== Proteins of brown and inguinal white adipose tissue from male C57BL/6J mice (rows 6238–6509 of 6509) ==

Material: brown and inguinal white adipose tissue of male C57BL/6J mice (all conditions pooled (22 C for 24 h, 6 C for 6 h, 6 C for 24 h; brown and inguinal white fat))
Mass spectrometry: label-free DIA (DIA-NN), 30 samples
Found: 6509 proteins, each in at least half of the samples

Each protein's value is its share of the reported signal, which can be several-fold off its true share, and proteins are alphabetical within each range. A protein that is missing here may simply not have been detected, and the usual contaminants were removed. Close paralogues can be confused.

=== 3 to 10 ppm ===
Arl6ip4 (ADP-ribosylation factor-like protein 6-interacting protein 4); Ddx56 (Probable ATP-dependent RNA helicase DDX56); Ighv14-2 (Immunoglobulin heavy variable 14-2); Igkv8-28 (Immunoglobulin kappa variable 8-28); Jak2 (Tyrosine-protein kinase JAK2); Mettl1 (tRNA (guanine-N(7)-)-methyltransferase); Nbeal2 (Neurobeachin-like protein 2); Nsd3 (Histone-lysine N-methyltransferase NSD3); Smarcd1 (SWI/SNF-related matrix-associated actin-dependent regulator of chromatin subfamily D member 1); Tktl1 (Transketolase-like protein 1); Tlr9 (Toll-like receptor 9); Vamp4 (Vesicle-associated membrane protein 4); Wdr20 (WD repeat-containing protein 20); Zftraf1 (Zinc finger TRAF-type-containing protein 1).

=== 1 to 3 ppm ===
5031439G07Rik (RIKEN cDNA 5031439G07 gene); Abcb4 (Phosphatidylcholine translocator ABCB4); Abhd3 (Phospholipase ABHD3); Abl2 (Tyrosine-protein kinase ABL2); Acot1 (Acyl-coenzyme A thioesterase 1); Acvr1 (Activin receptor type-1); Adamtsl4 (ADAMTS-like protein 4); Adamtsl5 (ADAMTS-like 5); Adarb1 (Double-stranded RNA-specific editase 1); Adat1 (tRNA-specific adenosine deaminase 1); Adgrg2 (Adhesion G-protein coupled receptor G2); Akap5 (A-kinase anchor protein 5); Akap8l (A-kinase anchor protein 8-like); Aldh1a2 (Retinal dehydrogenase 2); Aldh1b1 (Aldehyde dehydrogenase X, mitochondrial); Alox15 (Polyunsaturated fatty acid lipoxygenase ALOX15); Angptl4 (Angiopoietin-related protein 4); Ankrd50 (Ankyrin repeat domain 50); Ap3b2 (AP-3 complex subunit beta-2); Appbp2 (Amyloid protein-binding protein 2); Ash2l (Set1/Ash2 histone methyltransferase complex subunit ASH2); Atad2 (ATPase family AAA domain-containing protein 2).
Atg12 (Ubiquitin-like protein ATG12); Atg4c (Cysteine protease ATG4C); AW551984 (Expressed sequence AW551984); Bcar3 (Breast cancer anti-estrogen resistance protein 3 homolog); Bcas1 (Breast carcinoma-amplified sequence 1 homolog); Bcat1 (Branched-chain-amino-acid aminotransferase, cytosolic); Bmpr1a (Bone morphogenetic protein receptor type-1A); Brat1 (Integrator complex assembly factor BRAT1); Brd9 (Bromodomain-containing protein 9); C2cd5 (C2 domain-containing protein 5); Cables1 (CDK5 and ABL1 enzyme substrate 1); Camk1d (Calcium/calmodulin-dependent protein kinase type 1D); Camlg (Guided entry of tail-anchored proteins factor CAMLG); Cbx4 (E3 SUMO-protein ligase CBX4); Ccdc186 (Coiled-coil domain-containing protein 186); Cd209f (CD209f antigen); Cd84 (SLAM family member 5); Cdc42bpg (Serine/threonine-protein kinase MRCK gamma); Cdnf (Cerebral dopamine neurotrophic factor); Cela1 (Chymotrypsin-like elastase family member 1); Cep250 (Centrosome-associated protein CEP250); Cfap410 (Cilia- and flagella-associated protein 410).
Chp2 (Calcineurin B homologous protein 2); Clca3a1 (Calcium-activated chloride channel regulator 3A-1); Clcn5 (H(+)/Cl(-) exchange transporter 5); Clec4a1 (C-type lectin domain family 4, member a1); Clk3 (Dual specificity protein kinase CLK3); Cnot6l (CCR4-NOT transcription complex subunit 6-like); Cntf (Ciliary neurotrophic factor); Col2a1 (Collagen alpha-1(II) chain); Cpe (Carboxypeptidase E); Crtc3 (CREB-regulated transcription coactivator 3); Crybg3 (Beta-gamma crystallin domain containing 3); Cuedc1 (CUE domain-containing protein 1); Cyp4f3 (Cytochrome P450 4F3); Daam2 (Disheveled-associated activator of morphogenesis 2); Dck (Deoxycytidine kinase); Dgkz (Diacylglycerol kinase zeta); Dicer1 (Endoribonuclease Dicer); Dmac2 (Distal membrane-arm assembly complex protein 2); Dnmbp (Dynamin-binding protein); Dnmt3a (DNA (cytosine-5)-methyltransferase 3A); Dnttip1 (Deoxynucleotidyltransferase terminal-interacting protein 1); Dop1a (Protein DOP1A).
Dse (Dermatan-sulfate epimerase); Dvl2 (Segment polarity protein dishevelled homolog DVL-2); Dxo (Decapping and exoribonuclease protein); Ecm2 (Extracellular matrix protein 2); Edem2 (ER degradation-enhancing alpha-mannosidase-like protein 2); Ednra (Endothelin-1 receptor); Eeig2 (EEIG family member 2); Elac1 (Zinc phosphodiesterase ELAC protein 1); Entpd4 (Ectonucleoside triphosphate diphosphohydrolase 4); Ercc3 (General transcription and DNA repair factor IIH helicase/translocase subunit XPB); Ero1b (ERO1-like protein beta); Evi5l (Ecotropic viral integration site 5 like); Fam120b (Constitutive coactivator of peroxisome proliferator-activated receptor gamma); Fam76b (Protein FAM76B); Fastkd5 (FAST kinase domain-containing protein 5, mitochondrial); Fbxl8 (F-box/LRR-repeat protein 8); Fcer1g (High affinity immunoglobulin epsilon receptor subunit gamma); Fcrl2 (Fc receptor-like S, scavenger receptor); Fgd4 (FYVE, RhoGEF and PH domain-containing protein 4); Flrt2 (Leucine-rich repeat transmembrane protein FLRT2); Fstl1 (Follistatin-related protein 1); Galnt4 (Polypeptide N-acetylgalactosaminyltransferase 4).
Gan (Gigaxonin); Gbp2b (Guanylate binding protein 1); Gjc3 (Gap junction gamma-3 protein); Golm1 (Golgi membrane protein 1); Gramd1a (Protein Aster-A); Gtf2h4 (General transcription factor IIH subunit 4); Gxylt1 (Glucoside xylosyltransferase 1); Gzma (Granzyme A); Haus6 (6230416J20Rik protein); Heca (Hdc homolog, cell cycle regulator); Helz (Probable helicase with zinc finger domain); Hemk1 (MTRF1L release factor glutamine methyltransferase); Herpud2 (Homocysteine-responsive endoplasmic reticulum-resident ubiquitin-like domain member 2 protein); Hoxa5 (Homeobox protein Hox-A5); Hps3 (BLOC-2 complex member HPS3); Htra3 (Serine protease HTRA3); Ifrd2 (Interferon-related developmental regulator 2); Igf1r (Insulin-like growth factor 1 receptor); Ighv1-18 (Immunoglobulin heavy variable V1-18); Igkv4-55 (Immunoglobulin kappa variable 4-55); Iigp1c (Interferon inducible GTPase 1C); Ip6k1 (Inositol hexakisphosphate kinase 1).
Irag1 (Inositol 1,4,5-triphosphate receptor associated 1); Irf4 (Interferon regulatory factor 4); Irf5 (Interferon regulatory factor 5); Isg20l2 (Interferon-stimulated 20 kDa exonuclease-like 2); Itfg2 (KICSTOR complex protein ITFG2); Itga2 (Integrin alpha-2); Itga4 (Integrin alpha-4); Kat8 (Histone acetyltransferase KAT8); Kcna1/Kcna3/Kcna2 (Potassium voltage-gated channel subfamily A member 1); Kctd5 (BTB/POZ domain-containing protein KCTD5); Kiaa0513 (Uncharacterized protein KIAA0513); Kit (Mast/stem cell growth factor receptor Kit); Kmt2b (Histone-lysine N-methyltransferase 2B); Krr1 (KRR1 small subunit processome component homolog); Krt19 (Keratin, type I cytoskeletal 19); Lck (Proto-oncogene tyrosine-protein kinase LCK); Lig1 (DNA ligase 1); Lipo2 (Lipase); Llph (Protein LLP homolog); Lmbrd2 (G-protein coupled receptor-associated protein LMBRD2); Map3k1 (Mitogen-activated protein kinase kinase kinase 1); Mapk8 (Mitogen-activated protein kinase 8).
Mcm5 (DNA replication licensing factor MCM5); Med14 (Mediator of RNA polymerase II transcription subunit 14); Med27 (Mediator of RNA polymerase II transcription subunit 27); Mertk (Tyrosine-protein kinase Mer); Mest (Mesoderm-specific transcript protein); Mettl3 (N(6)-adenosine-methyltransferase catalytic subunit METTL3); Mllt10 (Mllt10 protein); Mmrn1 (Multimerin-1); Mospd3 (Motile sperm domain-containing protein 3); Msr1 (Macrophage scavenger receptor types I and II); Mtarc1 (Mitochondrial amidoxime-reducing component 1); Mvb12b (Multivesicular body subunit 12B); Naa16 (N-alpha-acetyltransferase 16, NatA auxiliary subunit); Nav1 (Neuron navigator 1); Ndst1 (Bifunctional heparan sulfate N-deacetylase/N-sulfotransferase 1); Nek4 (Serine/threonine-protein kinase Nek4); Nfatc1 (Nuclear factor of activated T-cells, cytoplasmic 1); Nme4 (Nucleoside diphosphate kinase, mitochondrial); Nod1 (Nucleotide-binding oligomerization domain-containing protein 1); Nop14 (Nucleolar protein 14); Npr2 (Atrial natriuretic peptide receptor 2); Ogfod1 (Prolyl 3-hydroxylase OGFOD1).
P33monox (Putative monooxygenase p33MONOX); Parg (Poly(ADP-ribose) glycohydrolase); Paxip1 (PAX-interacting protein 1); Pbx1 (Pre-B-cell leukemia transcription factor 1); Pcdh7 (Protocadherin 7); Pcf11 (Pre-mRNA cleavage complex 2 protein Pcf11); Pde5a (cGMP-specific 3',5'-cyclic phosphodiesterase); Phf3 (PHD finger protein 3); Plcl2 (Inactive phospholipase C-like protein 2); Pld2 (Phospholipase D2); Plekha7 (Pleckstrin homology domain-containing family A member 7); Pm20d2 (Xaa-Arg dipeptidase); Pola1 (DNA polymerase alpha catalytic subunit); Pold2 (DNA polymerase delta subunit 2); Polr3b (DNA-directed RNA polymerase III subunit RPC2); Ppp1r13b (Apoptosis-stimulating of p53 protein 1); Prr12 (Proline-rich protein 12); Q80X32 (UPF0461 protein C5orf24 homolog); Q8BN57 (Protein C3orf33 homolog); Qprt (Nicotinate-nucleotide pyrophosphorylase [carboxylating]); Rap1gap (Rap1 GTPase-activating protein 1); Rc3h1 (Roquin-1).
Rcbtb1 (RCC1 and BTB domain-containing protein 1); Rexo4 (RNA exonuclease 4); Rfc1 (Replication factor C subunit 1); Rfc3 (Replication factor C subunit 3); Rif1 (Telomere-associated protein RIF1); Rnf113a2 (Ring finger protein 113A2); Rpf2 (Ribosome production factor 2 homolog); Rrad (GTP-binding protein RAD); Rreb1 (Ras-responsive element-binding protein 1); Samd1 (Sterile alpha motif domain-containing protein 1); Sbf2 (Myotubularin-related protein 13); Sbp (Prostatic spermine-binding protein); Selenon (Selenoprotein N); Serpine2 (Glia-derived nexin); Shroom4 (Protein Shroom4); Slc25a28 (Mitoferrin-2); Slc25a39 (Mitochondrial glutathione transporter SLC25A39); Slc2a13 (Proton myo-inositol cotransporter); Slc4a2 (Anion exchange protein 2); Slc6a13 (Sodium- and chloride-dependent GABA transporter 2); Smad1 (Mothers against decapentaplegic homolog 1); Smarcal1 (SWI/SNF-related matrix-associated actin-dependent regulator of chromatin subfamily A-like protein 1).
Smc5 (Structural maintenance of chromosomes protein 5); Smg5 (Nonsense-mediated mRNA decay factor SMG5); Smim12 (Small integral membrane protein 12); Snap25 (Synaptosomal-associated protein 25); Snx14 (Sorting nexin-14); Sp2 (Transcription factor Sp2); Srebf1 (Sterol regulatory element-binding protein 1); St3gal4 (CMP-N-acetylneuraminate-beta-galactosamide-alpha-2,3-sialyltransferase 4); St3gal5 (Lactosylceramide alpha-2,3-sialyltransferase); Stau2 (Double-stranded RNA-binding protein Staufen homolog 2); Stim2 (Stromal interaction molecule 2); Stk11ip (Serine/threonine-protein kinase 11-interacting protein); Stk17b (Serine/threonine-protein kinase 17B); Sumo3 (Small ubiquitin-related modifier 3); Suz12 (Polycomb protein Suz12); Syde1 (Rho GTPase-activating protein SYDE1); Syt2 (Synaptotagmin-2); Taf1 (Transcription initiation factor TFIID subunit 1); Taf4 (TATA-box binding protein associated factor 4); Tbl1xr1 (F-box-like/WD repeat-containing protein TBL1XR1); Tcp11l2 (T-complex protein 11-like protein 2); Tfe3 (Transcription factor E3).
Thbd (Thrombomodulin); Tifa (TRAF-interacting protein with FHA domain-containing protein A); Timm17a (Mitochondrial import inner membrane translocase subunit Tim17-A); Tmem181a (Transmembrane protein 181A); Tmf1 (TATA element modulatory factor); Traf7 (E3 ubiquitin-protein ligase TRAF7); Trim24 (Transcription intermediary factor 1-alpha); Trmt11 (tRNA (guanine(10)-N(2))-methyltransferase TRMT11); Tsc1 (Hamartin); Tubgcp4 (Gamma-tubulin complex component 4); Twnk (Twinkle mtDNA helicase); Ubn1 (Ubinuclein-1); Ugcg (Ceramide glucosyltransferase); Uhmk1 (Serine/threonine-protein kinase Kist); Usf2 (Upstream stimulatory factor 2); Ush1c (Harmonin); Usp34 (Ubiquitin carboxyl-terminal hydrolase 34); Utp14a (U3 small nucleolar RNA-associated protein 14 homolog A); Utp20 (Small subunit processome component 20 homolog); Vezt (Vezatin); Vmn1r54 (Vomeronasal type-1 receptor 54); Vrk2 (Serine/threonine-protein kinase VRK2).
Whamm (WASP homolog-associated protein with actin, membranes and microtubules); Zfp36l2 (mRNA decay activator protein ZFP36L2); Zmym2 (Zinc finger MYM-type protein 2); Zmynd8 (Zinc finger, MYND-type containing 8); Znf219 (Zinc finger protein 219).

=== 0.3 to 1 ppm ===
Afap1l2 (Actin filament-associated protein 1-like 2); Cadps (Calcium-dependent secretion activator 1); Cyfip2 (Cytoplasmic FMR1-interacting protein 2); Isg20 (Interferon-stimulated gene 20 kDa protein); Lztr1 (Leucine-zipper-like transcriptional regulator 1); Ngp (Neutrophilic granule protein); Nsmaf (Protein FAN); Plcl1 (Inactive phospholipase C-like protein 1); Rnaseh2b (Ribonuclease H2 subunit B); Rpp38 (Ribonuclease P protein subunit p38); Yju2 (Splicing factor YJU2).